Title: Mus musculus Slc12a2 (Solute carrier family 12 member 2) [P55012] (entries 1 to 182 of 364)

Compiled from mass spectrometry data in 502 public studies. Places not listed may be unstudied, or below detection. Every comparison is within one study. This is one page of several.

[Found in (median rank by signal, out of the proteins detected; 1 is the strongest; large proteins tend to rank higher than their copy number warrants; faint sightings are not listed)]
submandibular gland; rank 24 of 3900 (1 study)
KP-1 cells; rank 66 of 3600 (1 study)
KPK cells; rank 76 of 3700 (1 study)
colon epithelium (Mus musculus with Citrobacter rodentium); rank 100 of 6300 (1 study)
forebrain; rank 140 of 7600 (1 study)
mesangial cells; rank 95 of 3500 (1 study)
colon crypt stem cells; rank 70 of 1600 (1 study)
intestinal crypt (Paneth cell-enriched); rank 93 of 1000 (1 study)
brain endothelial cells; rank 200 of 4300 (5 studies, 44 to 1700)
sublingual gland; rank 200 of 3900 (1 study)
cochlea; rank 120 of 1300 (1 study)
colon epithelial cells; rank 270 of 4700 (5 studies, 200 to 740)
intestinal organoids; rank 300 of 4600 (3 studies, 270 to 340)
ventral tegmental area; rank 270 of 3200 (1 study)
colon absorptive progenitor cells; rank 200 of 1600 (1 study)
colon secretory progenitor cells; rank 170 of 1100 (1 study)
large intestine; rank 440 of 7300 (1 study)
proximal colon; rank 410 of 5900 (1 study)
colon (Mus musculus with Citrobacter rodentium); rank 370 of 4700 (1 study)
alveolar type 2 cells; rank 330 of 3700 (1 study)
nucleus pulposus; rank 370 of 4300 (1 study)
kidney glomerulus; rank 570 of 8800 (1 study)
intestinal crypts; rank 380 of 3800 (2 studies, 97 to 660)
glomeruli; rank 670 of 9700 (1 study)
intestinal epithelial cells; rank 580 of 7300 (1 study)
distal colon; rank 570 of 6000 (1 study)
lung tumor-derived cells; rank 320 of 1800 (1 study)
colon enterocytes; rank 300 of 1500 (1 study)
gastric epithelial cells; rank 520 of 4400 (1 study)
small intestine epithelium; rank 520 of 4200 (2 studies, 270 to 760)
intestinal smooth muscle; rank 250 of 960 (1 study)
spinal cord; rank 460 of 3300 (6 studies, 250 to 1100)
podocytes; rank 740 of 7400 (1 study)
dorsal root ganglion; rank 780 of 7900 (3 studies, 200 to 1000)
thalamus; rank 640 of 5200 (2 studies, 430 to 840)
colon tuft cells; rank 280 of 830 (1 study)
small intestine; rank 780 of 6000 (2 studies, 560 to 990)
Purkinje cells; rank 540 of 2600 (1 study)
cortex; rank 810 of 5400 (2 studies, 470 to 1100)
cerebral microvessels; rank 540 of 2300 (1 study)
muscle stem cells; rank 890 of 5900 (2 studies, 310 to 1500)
ML-1 cells; rank 980 of 7000 (1 study)
Paneth cells; rank 800 of 4600 (1 study)
Paneth cells (Mus musculus with Salmonella enterica); rank 800 of 4600 (1 study)
prostate; rank 660 of 3100 (2 studies, 560 to 760)
cerebellum; rank 720 of 3600 (11 studies, middle half 590 to 1200)
jejunum; rank 890 of 5400 (3 studies, 660 to 1900)
corpus callosum; rank 860 of 5100 (2 studies, 770 to 950)
colon; rank 730 of 3300 (12 studies, middle half 570 to 820)
brainstem; rank 890 of 5000 (2 studies, 740 to 1000)
olfactory bulb; rank 800 of 3600 (3 studies, 680 to 950)
stomach; rank 1200 of 7700 (3 studies, 580 to 1600)
ileum; rank 880 of 3800 (2 studies, 710 to 1100)
EpH4 cells; rank 610 of 1800 (1 study)
quadriceps muscle; rank 940 of 4200 (2 studies, 410 to 1500)
intestine; rank 1300 of 7600 (3 studies, 890 to 2100)
striatum; rank 1100 of 5400 (8 studies, middle half 770 to 1300)
frontal cortex; rank 1100 of 5400 (2 studies, 830 to 1400)
pancreatic cancer cells; rank 1300 of 7100 (1 study)
paw skin; rank 1300 of 6900 (2 studies, 1200 to 1400)
brain; rank 1100 of 5000 (43 studies, middle half 710 to 1700)
diaphragm; rank 1300 of 6100 (1 study)
lung adenocarcinoma cells; rank 1200 of 5500 (1 study)
prefrontal cortex; rank 1200 of 5600 (4 studies, 900 to 2000)
cecum; rank 1100 of 4200 (1 study)
RIL-175 cells; rank 740 of 1900 (1 study)
hypothalamus; rank 1200 of 5000 (8 studies, middle half 1000 to 1300)
splenic red pulp macrophages; rank 1400 of 6400 (1 study)
NIH-3T3 cells; rank 1300 of 5300 (6 studies, 680 to 2600)
sciatic nerve; rank 1400 of 6400 (5 studies, 1200 to 1800)
embryo head; rank 1500 of 7400 (1 study)
hippocampus; rank 1200 of 4400 (39 studies, middle half 940 to 1500)
glomerulus; rank 1200 of 4200 (5 studies, 620 to 1800)
pancreatic epithelial cells; rank 1400 of 5400 (1 study)
dentate gyrus; rank 1200 of 3800 (2 studies, 620 to 1700)
mini-oocytes; rank 1500 of 6000 (1 study)
pancreatic cancer organoids; rank 1400 of 5100 (1 study)
lung; rank 1500 of 5700 (19 studies, middle half 1200 to 1800)
cerebral cortex; rank 1400 of 4800 (14 studies, middle half 890 to 2200)
glomerular endothelial cells; rank 1300 of 4000 (1 study)
AML12 cells; rank 1300 of 4100 (3 studies, 1200 to 2100)
LM3 cells; rank 1600 of 5800 (1 study)
ventral mesencephalon; rank 800 of 1500 (1 study)
circle of Willis; rank 1300 of 4000 (1 study)
cortical cultures; rank 730 of 1100 (1 study)
microglia; rank 1800 of 6000 (9 studies, middle half 860 to 2000)
gastrocnemius muscle; rank 1400 of 3800 (4 studies, 130 to 1700)
medial forebrain bundle; rank 890 of 1500 (1 study)
astrocytes; rank 1900 of 6800 (2 studies, 1300 to 2600)
CLU177 cells; rank 1600 of 4100 (1 study)
spermatocytes; rank 2100 of 7000 (1 study)
pluripotent stem cells; rank 2100 of 7000 (1 study)
spleen; rank 2200 of 7500 (9 studies, middle half 1500 to 3500)
lung tumor; rank 1900 of 5500 (1 study)
cecal submucosal edema; rank 1200 of 2100 (1 study)
brown adipose tissue; rank 1800 of 4700 (7 studies, 1200 to 3500)
cultured microglia; rank 2200 of 7000 (1 study)
inhibitory forebrain neurons; rank 1600 of 3800 (1 study)
colonic mucus; rank 1000 of 1500 (1 study)
CT26 cells; rank 1200 of 2100 (1 study)
C2C12 myotubes; rank 1900 of 5300 (2 studies, 1500 to 2400)
caudate putamen; rank 1000 of 1500 (1 study)
neural retina; rank 2100 of 6200 (2 studies, 2000 to 2300)
rectus femoris muscle; rank 1400 of 2700 (1 study)
mixed forebrain culture; rank 1600 of 3300 (1 study)
cortical astrocytes; rank 2200 of 6500 (1 study)
adipose tissue; rank 2200 of 6500 (1 study)
ear dermis; rank 1200 of 2000 (1 study)
muscle; rank 1600 of 3500 (2 studies, 1000 to 2200)
cardiac outflow tract; rank 2200 of 6200 (1 study)
cerebrospinal fluid; rank 1200 of 1900 (2 studies, 1100 to 1300)
morula; rank 1900 of 4300 (2 studies, 1500 to 2200)
GT1-7 cells; rank 1700 of 3700 (1 study)
MH22a cells; rank 2300 of 6300 (1 study)
tibialis anterior muscle; rank 1600 of 3000 (1 study)
embryonic fibroblasts; rank 2300 of 6400 (19 studies, middle half 1600 to 2600)
mIMCD-3 cells; rank 2100 of 5100 (2 studies, 2000 to 2200)
neural stem cells; rank 2400 of 6500 (2 studies, 1800 to 2900)
somites; rank 2500 of 7500 (1 study)
nucleus accumbens; rank 2200 of 5400 (1 study)
MEF cells; rank 2100 of 5100 (1 study)
anterior presomitic mesoderm; rank 2600 of 7500 (1 study)
skeletal muscle; rank 1800 of 3700 (11 studies, middle half 1400 to 2000)
Neuro-2a cells; rank 2500 of 6900 (3 studies, 2000 to 4000)
back skin dermis; rank 1300 of 1900 (1 study)
subcutaneous adipose tissue; rank 2400 of 6200 (2 studies, 990 to 3800)
full-grown oocytes; rank 2000 of 4200 (1 study)
triceps brachii muscle; rank 1400 of 2000 (1 study)
kidney tubules; rank 2400 of 6100 (2 studies, 1700 to 3200)
C2C12 cells; rank 2400 of 6100 (2 studies, 1200 to 3600)
soleus muscle; rank 2200 of 4900 (4 studies, 400 to 2700)
spinal cord neural stem cells; rank 2300 of 5400 (1 study)
medial prefrontal cortex; rank 1500 of 2400 (1 study)
kidney; rank 2400 of 5800 (16 studies, middle half 1800 to 3200)
posterior presomitic mesoderm; rank 2800 of 7400 (1 study)
hippocampal graft (Homo sapiens with Mus musculus); rank 2900 of 7600 (1 study)
fibroblasts; rank 2700 of 6400 (2 studies, 1800 to 3500)
kidney medullary cells; rank 2200 of 4200 (1 study)
small cell lung cancer cells; rank 2600 of 5700 (1 study)
gonadal adipose tissue; rank 2700 of 6400 (1 study)
cardiomyocytes; rank 2600 of 5800 (2 studies, 2400 to 2800)
cortico-hippocampal neurons; rank 2100 of 3800 (1 study)
spermatogonia; rank 3100 of 7300 (1 study)
pancreas; rank 3000 of 7000 (3 studies, 540 to 3500)
neocortex; rank 2600 of 5100 (1 study)
tenocytes; rank 2900 of 6200 (1 study)
retina; rank 2800 of 5800 (7 studies, 2000 to 3600)
lymph node T cells; rank 3100 of 7000 (1 study)
BMA3.1A7 cells; rank 2800 of 5500 (1 study)
bEnd.3 cells; rank 2800 of 5300 (2 studies, 2600 to 2900)
hippocampal neurons; rank 3300 of 7300 (2 studies, 2400 to 4100)
head; rank 2900 of 5800 (1 study)
cortical neurons; rank 2900 of 5500 (7 studies, 1200 to 3500)
embryo; rank 2900 of 5700 (1 study)
embryonic stem cells; rank 2900 of 5500 (16 studies, middle half 2500 to 3300)
lung neutrophils; rank 2500 of 3800 (1 study)
calvarial osteoblasts; rank 2800 of 4800 (1 study)
heart; rank 2800 of 4800 (12 studies, middle half 2200 to 3500)
Pfa1 cells; rank 2600 of 4100 (1 study)
late 2-cell embryo; rank 2900 of 5200 (2 studies, 2700 to 3200)
B16-F10 cells; rank 3500 of 7400 (1 study)
cultured hippocampal neurons; rank 2700 of 4400 (1 study)
right ventricle; rank 2900 of 4800 (2 studies, 2500 to 3200)
neuroblastoma tumor; rank 3800 of 8200 (2 studies, 3500 to 4100)
hepatocytes; rank 3500 of 7100 (2 studies, 3300 to 3700)
RAW264.7 cells; rank 3300 of 6200 (1 study)
late 1-cell embryo; rank 3100 of 5200 (2 studies, 3000 to 3200)
subcutaneous white adipose tissue; rank 3600 of 7100 (2 studies, 2500 to 4700)
CGR8 cells; rank 3300 of 6000 (1 study)
primary myoblasts; rank 2800 of 4100 (1 study)
midbrain; rank 3100 of 5100 (1 study)
left ventricle; rank 3000 of 4800 (3 studies, 2600 to 3100)
spinal cord stem cell cultures; rank 3100 of 4900 (1 study)
E0771 cells; rank 3400 of 6000 (1 study)
B cells; rank 3900 of 7500 (1 study)
bone marrow; rank 3900 of 7600 (2 studies, 3100 to 4800)
lung fibroblasts; rank 3800 of 7100 (1 study)
ovary; rank 3700 of 6900 (2 studies, 3600 to 3900)
visceral adipose tissue; rank 3600 of 6300 (2 studies, 2500 to 4700)
primary neurons; rank 4400 of 9200 (1 study)
iKras PDAC cells; rank 3300 of 5100 (1 study)
activated CD4+ T cells; rank 3100 of 4600 (2 studies, 2900 to 3400)